# IQ motif and SEC7 domain-containing protein 2 (IQSEC2) in Homo sapiens

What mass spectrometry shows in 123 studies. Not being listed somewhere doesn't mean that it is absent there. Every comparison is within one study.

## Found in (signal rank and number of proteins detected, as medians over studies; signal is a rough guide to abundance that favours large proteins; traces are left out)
- CA1 region of hippocampus: #620 of 5300 (1 study)
- entorhinal cortex: #650 of 4800 (1 study)
- perirhinal cortex: #660 of 4900 (1 study)
- prefrontal cortex: #750 of 5000 (2 studies, 480 to 1000)
- temporal cortex: #790 of 4800 (2 studies, 610 to 980)
- hippocampus: #960 of 4200 (3 studies, 660 to 1900)
- white matter: #1300 of 6900 (1 study)
- LM2 cells: #1600 of 7400 (1 study)
- motor cortex: #1100 of 3000 (1 study)
- temporal lobe: #1200 of 3800 (1 study)
- MO3.13 cells: #810 of 1600 (1 study)
- parietal cortex: #1300 of 3700 (1 study)
- frontal cortex: #1300 of 3500 (4 studies, 860 to 3000)
- cerebral cortex: #1600 of 5500 (5 studies, 1100 to 3000)
- occipital cortex: #1400 of 3800 (1 study)
- cortical organoids: #1900 of 6100 (1 study)
- 22Rv1 cells: #1900 of 5200 (7 studies, 640 to 2300)
- fibroblasts: #2500 of 7300 (1 study)
- cerebellum: #1800 of 3800 (3 studies, 1500 to 2200)
- fibroblasts (Homo sapiens with Murine respirovirus): #2500 of 7300 (1 study)
- mesenchymal stem cells: #2300 of 6300 (1 study)
- dentate gyrus: #2100 of 4900 (1 study)
- HCCLM3 cells: #2500 of 5800 (1 study)
- Hs 578T cells: #2500 of 5500 (1 study)
- middle temporal gyrus: #2000 of 3200 (1 study)
- brain: #2500 of 4700 (5 studies, 1200 to 4000)
- temporal artery: #2300 of 4200 (1 study)
- MDA-MB-231 cells: #3000 of 6500 (10 studies, middle half 2400 to 3400)
- monocyte-derived mature dendritic cells (Homo sapiens with Human alphaherpesvirus 2): #2300 of 3800 (1 study)
- glioblastoma tumor: #2200 of 3100 (1 study)
- olfactory bulb: #2200 of 3300 (1 study)
- sensorimotor cortex: #2200 of 3200 (1 study)
- pancreatic islets: #2700 of 4700 (1 study)
- HCT116 cells: #3900 of 9900 (2 studies, 1000 to 6900)
- BT-549 cells: #3500 of 7000 (3 studies, 3300 to 4100)
- PANC-1 cells: #3800 of 8400 (1 study)
- HepG2 cells: #3800 of 7900 (2 studies, 3700 to 3800)
- synovial fibroblasts: #3300 of 6000 (1 study)
- A549 cells (Homo sapiens with Influenza A virus): #4100 of 8800 (2 studies, 3800 to 4400)
- PC-3 cells: #3700 of 6900 (3 studies, 2600 to 4500)
- A549 cells: #3900 of 7400 (11 studies, middle half 3300 to 4300)
- induced pluripotent stem cells: #4100 of 7700 (6 studies, 3100 to 4600)
- A-498 cells: #4100 of 7400 (1 study)
- GAMG cells: #4000 of 7000 (2 studies, 3400 to 4600)
- T47D cells: #3700 of 5800 (2 studies, 3300 to 4100)
- induced neurons: #4200 of 7600 (1 study)
- K562 cells: #4200 of 7400 (4 studies, 2600 to 5100)
- A549-ACE2 cells (Homo sapiens with Severe acute respiratory syndrome coronavirus 2): #3800 of 5700 (1 study)
- bone marrow mesenchymal stromal cells: #3900 of 5800 (1 study)
- A549-ACE2 cells: #3900 of 5700 (1 study)
- BT-474 cells: #4400 of 7300 (2 studies, 3300 to 5500)
- SUM159PT cells: #4100 of 6200 (2 studies, 3600 to 4600)
- lentoid bodies: #4900 of 8700 (1 study)
- HEK293 cells: #5700 of 11000 (1 study)
- OVCAR-8 cells: #4500 of 6600 (1 study)
- breast: #4800 of 7300 (1 study)
- Jurkat cells: #4900 of 7700 (2 studies, 4300 to 5500)
- renal proximal tubular epithelial cells (Homo sapiens with BK polyomavirus): #4900 of 7500 (1 study)
- renal proximal tubular epithelial cells: #4900 of 7500 (1 study)
- kidney tubular epithelial cells: #5500 of 9200 (1 study)
- HT-29 cells: #5500 of 8600 (2 studies, 4900 to 6100)
- SW1463 cells: #5500 of 8600 (1 study)
- colon organoids: #5200 of 7400 (1 study)
- SEM cells: #5400 of 8100 (1 study)
- embryoid bodies: #5900 of 9500 (1 study)
- foreskin fibroblasts: #5700 of 8800 (1 study)
- urothelial cells (Homo sapiens with BK polyomavirus): #5200 of 7500 (1 study)
- urothelial cells: #5200 of 7500 (1 study)
- SK-MEL-28 cells: #6400 of 11000 (1 study)
- U2OS cells: #6000 of 9000 (2 studies, 5100 to 6900)
- LS180 cells: #6600 of 11000 (1 study)
- embryonic stem cells: #6000 of 9000 (3 studies, 3700 to 6200)
- MIA PaCa-2 cells: #5900 of 8600 (1 study)
- SH-SY5Y cells: #6300 of 9500 (2 studies, 6100 to 6400)
- MDA-MB-468 cells: #6700 of 11000 (1 study)
- iPSC-derived macrophages: #6400 of 9100 (1 study)
- iPSC-derived cardiomyocytes: #7100 of 11000 (1 study)
- Huh7 cells: #7200 of 11000 (1 study)
- 1321N1 cells: #7400 of 11000 (1 study)

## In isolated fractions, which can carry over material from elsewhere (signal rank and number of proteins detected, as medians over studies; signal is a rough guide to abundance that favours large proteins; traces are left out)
- angular gyrus, sarkosyl-insoluble fraction: #48 of 7500 (1 study)
- brain, sarkosyl-insoluble fraction: #120 of 2500 (1 study)
- cerebral cortex, sarkosyl-insoluble fraction: #130 of 1800 (1 study)
- cerebral cortex, insoluble fraction: #180 of 1200 (1 study)
- cerebral cortex, synaptoneurosomes: #420 of 5400 (1 study)
- angular gyrus, Sarkosyl-soluble fraction: #1100 of 4000 (1 study)
- A549 cells, early endosomes (Homo sapiens with Influenza A virus): #2100 of 7400 (1 study)

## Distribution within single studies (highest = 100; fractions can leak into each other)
- MDA-MB-231 cells 100, SUM185PE cells 92, MDA-MB-468 cells 75, BT-549 cells 70, down to HCC1599 cells 44
- COG-LL-355h cells 100, MHH-CALL-4 cells 79, SUP-B15 cells 60, COG-LL-394h cells 53, down to Jurkat cells 15

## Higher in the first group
- human 22Rv1 prostate cancer cells vs human RWPE-1 benign prostate epithelial cells; 22Rv1 prostate cancer cells vs benign RWPE-1 cells, both in MEM: 10x (n=3)
- human Calu-3 lung adenocarcinoma cells; ancestral SARS-CoV-2 (3 days) vs not infected: 1.3x (n=3)
- 10-week cortical organoids differentiated from human induced pluripotent stem cells vs human induced pluripotent stem cells (UCLiOO017-A-1 line); cortical organoids (IDMA medium) vs undifferentiated iPSCs: 2.3x (n=3)
- human HEK293 cells; ATP5F1B knockout vs wild type: quantified only in ATP5F1B KO (n=3)
- total lysate of human IMR90 lung fibroblasts; replicative senescent vs proliferative: quantified only in Senescent (n=4)
- proliferative early-passage human IMR90 lung fibroblasts; Inflachromene (5 days) vs untreated: quantified only in Inflachromene (n=3)
- H9 human embryonic stem cells differentiating into induced neurons by NGN2 induction; day 10 vs day 0 of neuronal differentiation: 1.6x (n=2)
- H9 human embryonic stem cells differentiating into induced neurons by NGN2 induction; day 12 vs day 0 of neuronal differentiation: 1.9x (n=2)
- human iPSC-derived cells carrying doxycycline-inducible NGN2, cultured feeder-free; day 7 of neuronal induction vs undifferentiated iPSCs: 1.8x (n=3)
- human induced pluripotent stem cells differentiated into keratinocytes in culture; day 17 of differentiation vs day 0: 1.8x (n=5)
- human jejunal enteroids derived from adult stem cells; apical-out suspension culture vs Matrigel culture, both in differentiation medium for 6 days: 2.5x (n=4)
- human LNCaP prostate cancer cells vs human RWPE-1 benign prostate epithelial cells; LNCaP prostate cancer cells vs benign RWPE-1 cells, both in MEM: 2.6x (n=3)
- human MCF7 breast cancer cells; long-term estrogen deprivation vs parental regular medium: 2.6x (n=3)
- human MDA-MB-231 breast cancer cells; palbociclib (7 days) vs DMSO, in serum-containing medium: 1.4x (n=2)
- human MDA-MB-231 triple-negative breast cancer cells; radioresistant vs parental (radiosensitive): 3.1x (n=3)
- human PANC-1 pancreatic cancer cells; RMC-7977 (168 h) vs DMSO: 2.4x (n=3)
- human PC3 prostate cancer cells vs human RWPE-1 benign prostate epithelial cells; PC3 prostate cancer cells vs benign RWPE-1 cells, both in MEM: 4.8x (n=3)
- human UM-Chor1 chordoma cells expressing Cas9; TBXT-inhibiting DARPin D4 vs control DARPin E3_5, both with non-targeting sgRNA: 1.6x (n=3)

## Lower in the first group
- human 22Rv1 prostate cancer cells; PeS-9 (4 µM, 48 h) vs DMSO vehicle: 1.5x (n=3)
- embryoid bodies differentiated from human hi12 iPSCs vs human hi12 induced pluripotent stem cells; embryoid bodies vs iPSCs: 3.4x (n=3)
- embryoid bodies differentiated from human H9 embryonic stem cells vs human H9 embryonic stem cells; embryoid body differentiation vs undifferentiated stem cells: 1.4x (n=3)
- embryoid bodies differentiated from human HS980 embryonic stem cells vs human HS980 embryonic stem cells; embryoid body differentiation vs undifferentiated stem cells: 1.5x (n=3)
- human HCC827 lung adenocarcinoma cells; gefitinib-resistant HCC827/GR vs parental HCC827: 1.9x (n=3)
- human HCT116 colorectal cancer cells; BRG1 knockout after 8 months vs early time point: 1.4x (n=2)
- induced hepatocytes differentiated from human iPSCs in culture vs human induced pluripotent stem cells; induced hepatocytes vs iPSCs, both control: 2.5x (n=5)
- H9 human embryonic stem cells differentiating into induced neurons by NGN2 induction; day 1 vs day 0 of neuronal differentiation: 1.4x (n=2)
- H9 human embryonic stem cells differentiating into induced neurons by NGN2 induction; day 2 vs day 0 of neuronal differentiation: 1.7x (n=2)
- H9 human embryonic stem cells differentiating into induced neurons by NGN2 induction; day 4 vs day 0 of neuronal differentiation: 1.8x (n=2)
- H9 human embryonic stem cells differentiating into induced neurons by NGN2 induction; day 6 vs day 0 of neuronal differentiation: 1.5x (n=2)
- human KOLF2.1J iPSCs differentiated into neurons in culture; day 3 of neuronal differentiation vs undifferentiated iPSCs: quantified only in day 0 (n=5)
- human MDA-MB-231 breast cancer cells; Melbourne Medium vs conventional DMEM, both in 2D culture: 1.5x (n=4)
- in vitro differentiated human SGBS adipocytes; 10 µM TBBPS vs DMSO (8 days): 2.4x (n=4)
- in vitro differentiated human SGBS adipocytes; 10 µM TCBPA vs DMSO (8 days): 1.9x (n=4)
- in vitro differentiated human SGBS adipocytes; 10 µM TCBPS vs DMSO (8 days): 2x (n=4)
- human SUM159 breast cancer cells; MZ1-resistant vs parental: 1.8x (n=4)

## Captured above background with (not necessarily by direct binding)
- streptavidin pull-downs from a human pancreatic cell line (KP4, Suit-2 or h6c7) expressing BirA* constructs; BirA*-KRasG12V pull-down vs BirA* alone, cells on plastic dishes: quantified only in KRas plastic (n=3)

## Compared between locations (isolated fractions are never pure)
- Homo sapiens A549 cells; late vs early endosomes, infected without amphotericin B: 2.2x lower (n=3)
- Homo sapiens; fibroblast-like synoviocytes vs mesenchymal stromal cells: 2.4x higher (n=5)

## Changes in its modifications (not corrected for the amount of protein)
- S344 phosphorylation (Q5JU85): human ML-1 cells; 10% serum (10 min) vs untreated: 1.5x higher (n=4)
- S393 phosphorylation (Q5JU85): human DLD-1 cells; 10% serum (10 min) vs untreated: 2x lower (n=4)
- S393 phosphorylation (Q5JU85): human retinal pigment epithelial cells; USP7 inhibitor (2 h) vs untreated: 1.5x higher (n=3)
- S393 phosphorylation (Q5JU85): human retinal pigment epithelial cells; USP7 inhibitor (4 h) vs untreated: 1.7x higher (n=2)
- S412 phosphorylation (Q5JU85): human A549 cells; HBSS starvation (1 h) vs fed DMEM: 2.4x higher (n=6)
- S412 phosphorylation (Q5JU85): human BT-474 cells; 10% serum (10 min) vs untreated: 2.1x lower (n=4)
- S412 phosphorylation (Q5JU85): human RPE-1 retinal pigment epithelial cells; DYRK1A(WT)-SFB overexpression vs parental: 1.5x higher (n=4)
- S474 phosphorylation (Q5JU85): human ML-1 cells; 10% serum (10 min) vs untreated: 2.9x lower (n=4)
- S741 phosphorylation (Q5JU85): human cardiac myocytes (HCM) in culture; 10% serum (10 min) vs untreated: 40x higher (n=4)